PA0423 (UPF0312 protein PA0423), Pseudomonas aeruginosa

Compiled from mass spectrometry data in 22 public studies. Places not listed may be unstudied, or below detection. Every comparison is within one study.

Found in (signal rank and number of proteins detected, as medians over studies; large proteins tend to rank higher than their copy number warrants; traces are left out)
  cultured cells  rank 110 of 2500 (12 studies, middle half 56 to 140)
  intracellular in epithelial cells (Pseudomonas aeruginosa with Homo sapiens)  rank 210 of 4200 (1 study)
  cultured cells (Pseudomonas aeruginosa with Pseudomonas phage phiKZ)  rank 350 of 3000 (2 studies, 310 to 390)
  cultured cells (Pseudomonas aeruginosa with Pseudomonas phage WCHPA-P1)  rank 770 of 3400 (1 study)

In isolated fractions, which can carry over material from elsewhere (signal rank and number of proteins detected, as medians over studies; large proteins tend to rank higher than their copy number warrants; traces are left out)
  cultured cells, culture medium  rank 40 of 520 (2 studies, 35 to 44)
  cultured cells, soluble fraction  rank 110 of 2200 (1 study)
  cultured cells, membranes  rank 190 of 3600 (1 study)
  cultured cells, cell surface  rank 160 of 930 (1 study)
  cultured cells, extracellular vesicles  rank 220 of 1500 (2 studies, 190 to 250)

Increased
  hydrogen peroxide (2 h) vs untreated 2 h control — Pseudomonas aeruginosa clinical isolate LESB58 grown in cation-adjusted Mueller-Hinton broth — 2.4-fold (n=4)

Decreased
  aztreonam (4 h) vs untreated 4 h control — Pseudomonas aeruginosa clinical isolate LESB58 grown in cation-adjusted Mueller-Hinton broth — 6.2-fold (n=4)
  carbenicillin (4 h) vs untreated 4 h control — Pseudomonas aeruginosa clinical isolate LESB58 grown in cation-adjusted Mueller-Hinton broth — 3.7-fold (n=4)
  piperacillin (4 h) vs untreated 4 h control — Pseudomonas aeruginosa clinical isolate LESB58 grown in cation-adjusted Mueller-Hinton broth — 7-fold (n=4)
  tobramycin (2 h) vs untreated 2 h control — Pseudomonas aeruginosa clinical isolate LESlike1 grown in cation-adjusted Mueller-Hinton broth — 2.1-fold (n=4)
  carbenicillin (4 h) vs untreated 4 h control — Pseudomonas aeruginosa clinical isolate LESlike1 grown in cation-adjusted Mueller-Hinton broth — 2.1-fold (n=4)
  oxaborole-resistant mutant 7 vs wild type — Pseudomonas aeruginosa cultured in LB medium to early stationary phase — 1.6-fold (n=4)
  oxaborole-resistant mutant 10 vs wild type — Pseudomonas aeruginosa cultured in LB medium to early stationary phase — 1.6-fold (n=4)
  oxaborole-resistant mutant 11 vs wild type — Pseudomonas aeruginosa cultured in LB medium to early stationary phase — 2-fold (n=4)

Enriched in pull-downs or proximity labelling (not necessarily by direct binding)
  heme probe IW02 vs DMSO — probe-labelled, biotin-enriched proteins from Pseudomonas aeruginosa PAO1 cells — 2.9-fold (n=4)